## Small molecules in whole blood of saline-infused mice by GC-MS

Whole blood was drawn into EDTA tubes from wild-type mice given a subcutaneous saline infusion by osmotic mini-pump, as controls in a study of angiotensin II-induced chronic kidney disease. Small molecules were extracted and profiled by gas chromatography-mass spectrometry on an untargeted metabolomics platform. Whole blood combines plasma with red cells, white cells and platelets, so both circulating and cell-internal metabolites are measured.

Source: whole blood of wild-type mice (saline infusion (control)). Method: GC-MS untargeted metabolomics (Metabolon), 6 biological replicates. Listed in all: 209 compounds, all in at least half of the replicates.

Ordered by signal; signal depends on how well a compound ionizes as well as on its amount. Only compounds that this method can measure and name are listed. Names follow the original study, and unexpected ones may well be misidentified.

| rank | molecule |
| --- | --- |
| 1 | Glucose |
| 2 | Phosphate |
| 3 | Urea |
| 4 | Lactic acid |
| 5 | Alanine |
| 6 | Cholesterol |
| 7 | Glycine |
| 8 | Palmitic acid |
| 9 | Oleic acid |
| 10 | Glutathione disulfide |
| 11 | Linoleic acid |
| 12 | Leucine |
| 13 | Stearic acid |
| 14 | Isoleucine |
| 15 | Phenylalanine |
| 16 | Serine |
| 17 | Citric acid |
| 18 | Nicotinamide |
| 19 | myo-Inositol |
| 20 | Tryptophan |
| 21 | Mannose |
| 22 | Valine |
| 23 | 3-Hydroxybutyric acid |
| 24 | SM with a 16:0 acyl chain |
| 25 | DHA |
| 26 | Tyrosine |
| 27 | CAR 2:0 |
| 28 | Palmitoleic acid |
| 29 | 2,3-Diphosphoglyceric acid |
| 30 | Methionine |
| 31 | Myristic acid |
| 32 | 12-HETE |
| 33 | Arginine |
| 34 | 3-Phosphoglyceric acid |
| 35 | 1,5-Anhydroglucitol |
| 36 | Cysteine |
| 37 | Spermidine |
| 38 | 12-HEPE |
| 39 | Ornithine |
| 40 | Arachidonic acid |
| 41 | Benzoic acid |
| 42 | N6,N6,N6-Trimethyllysine |
| 43 | Betaine |
| 44 | Lysine |
| 45 | FA 18:3 |
| 46 | Acetylphosphate |
| 47 | Fructose |
| 48 | Stachydrine |
| 49 | 3-Dehydrocarnitine (tentative) |
| 50 | Ergothioneine |
| 51 | Glycolic acid |
| 52 | EPA |
| 53 | Proline |
| 54 | Phosphoenolpyruvic acid |
| 55 | IMP |
| 56 | 2-Hydroxyisovaleric acid |
| 57 | FA 12:0 |
| 58 | Glutamic acid |
| 59 | Heme |
| 60 | Carnitine |
| 61 | Creatine |
| 62 | Choline |
| 63 | Glycerol 3-phosphate |
| 64 | 2-Aminobutyric acid |
| 65 | Pyrophosphate |
| 66 | LPC 16:0 |
| 67 | Propylene glycol |
| 68 | 2-Aminoadipic acid |
| 69 | trans-4-Hydroxyproline |
| 70 | FA 20:1 |
| 71 | Malic acid |
| 72 | Nonanoic acid |
| 73 | FA 17:0 |
| 74 | Glutamine |
| 75 | FA 22:5 |
| 76 | 2-Hydroxybutyric acid |
| 77 | Homostachydrine |
| 78 | Pipecolic acid |
| 79 | Campesterol |
| 80 | LPC 18:2 |
| 81 | Sarcosine |
| 82 | Methylphosphate |
| 83 | AMP |
| 84 | Glycerophosphocholine |
| 85 | Cysteine-glutathione disulfide |
| 86 | FA 20:3 |
| 87 | Threonic acid |
| 88 | CAR 3:0 |
| 89 | FA 20:2 |
| 90 | Dihydroxyacetone phosphate |
| 91 | Ophthalmic acid |
| 92 | Dimethylglycine |
| 93 | Methyl palmitate |
| 94 | FA 17:1 |
| 95 | chiro-Inositol |
| 96 | LPE 20:4 |
| 97 | FA 10:0 |
| 98 | Phosphoethanolamine |
| 99 | N-Acetylornithine |
| 100 | gamma-Glutamylvaline |
| 101 | N-Acetylneuraminic acid |
| 102 | LPC 18:0 |
| 103 | gamma-Glutamylleucine |
| 104 | 13-HODE or 9-HODE |
| 105 | Pyroglutamic acid |
| 106 | Deoxycarnitine |
| 107 | LPE 18:1 |
| 108 | Fumaric acid |
| 109 | Threonine |
| 110 | Citrulline |
| 111 | Taurine |
| 112 | Serotonin |
| 113 | ADP-ribose |
| 114 | Glyceric acid |
| 115 | Glycerol 2-phosphate |
| 116 | LPE 16:0 |
| 117 | Allantoin |
| 118 | ADP |
| 119 | 2-(4-Hydroxyphenyl)propionic acid |
| 120 | Trigonelline |
| 121 | LPC 18:1 |
| 122 | N-Acetylglycine |
| 123 | cis-Aconitic acid |
| 124 | LPE 18:2 |
| 125 | Pinitol |
| 126 | Erythritol |
| 127 | LPE 18:0 |
| 128 | Hippuric acid |
| 129 | FA 22:4 |
| 130 | Stearidonic acid |
| 131 | gamma-Glutamylphenylalanine |
| 132 | 3-Hydroxyisovaleric acid |
| 133 | beta-Alanine |
| 134 | GMP |
| 135 | Succinylcarnitine |
| 136 | LPE P-16:0 |
| 137 | 3-Methyl-2-oxopentanoic acid |
| 138 | 4-Methyl-2-oxopentanoic acid |
| 139 | LPC 22:6 |
| 140 | Pantothenic acid |
| 141 | Uric acid |
| 142 | Fructose 1,6-bisphosphate or Glucose 1,6-bisphosphate |
| 143 | Pyruvic acid |
| 144 | 5'-Methylthioadenosine |
| 145 | CAR 4:0 |
| 146 | Nonadecanoic acid |
| 147 | Alanylalanine |
| 148 | Ethanolamine |
| 149 | Erythronic acid |
| 150 | Kynurenine |
| 151 | N-Acetylleucine |
| 152 | FA 8:0 |
| 153 | FA 19:1 |
| 154 | gamma-Glutamylisoleucine |
| 155 | Homocysteine |
| 156 | LPE 22:6 |
| 157 | LPC 20:4 |
| 158 | Indoxyl sulfate |
| 159 | MG 18:0 |
| 160 | Isovalerylglycine |
| 161 | Hydroxyisovalerylcarnitine |
| 162 | LPI 20:4 |
| 163 | FA 14:1 |
| 164 | LPI 18:0 |
| 165 | LPS 18:1 |
| 166 | 3-Phenylpropanoic acid |
| 167 | Uracil |
| 168 | 3-Methyl-2-oxobutanoic acid |
| 169 | Butyrylglycine |
| 170 | CAR 8:0 |
| 171 | Succinic acid |
| 172 | gamma-Glutamyltyrosine |
| 173 | Orotic acid |
| 174 | alpha-Tocopherol |
| 175 | N-Acetylphenylalanine |
| 176 | Isovalerylcarnitine |
| 177 | Isobutyrylcarnitine |
| 178 | Histidine |
| 179 | CAR 3:0;DC |
| 180 | gamma-Glutamylthreonine |
| 181 | LPC 16:1 |
| 182 | Glutathione |
| 183 | Phenol sulfate |
| 184 | FA 6:0 |
| 185 | Cinnamoylglycine |
| 186 | 2-Hydroxystearic acid |
| 187 | 2-Methylbutyroylcarnitine |
| 188 | alpha-Muricholic acid |
| 189 | CAR 18:1 |
| 190 | Cholic acid |
| 191 | Creatinine |
| 192 | Taurocholic acid |
| 193 | 17-Methylstearic acid |
| 194 | N-Acetyl-beta-alanine |
| 195 | CAR 6:0 |
| 196 | Hexanoylglycine |
| 197 | FA 7:0 |
| 198 | LPI 16:0 |
| 199 | Uridine |
| 200 | Tauromuricholic acid |
| 201 | Pseudouridine |
| 202 | 3-(4-Hydroxyphenyl)lactic acid |
| 203 | C-Glycosyltryptophan |
| 204 | Homocitrulline |
| 205 | Phenylacetylglycine |
| 206 | N-Acetyltryptophan |
| 207 | N-Acetylmethionine |
| 208 | Azelaic acid |
| 209 | Taurodeoxycholic acid |

Glucose, phosphate, urea, lactate and alanine lead the list, as expected for abundant circulating fuels, ions and nitrogen carriers. 2,3-diphosphoglyceric acid, the red-cell metabolite that lowers haemoglobin's oxygen affinity, sits alongside other glycolytic intermediates such as 3-phosphoglyceric acid and phosphoenolpyruvate, reflecting the erythrocyte content of the sample.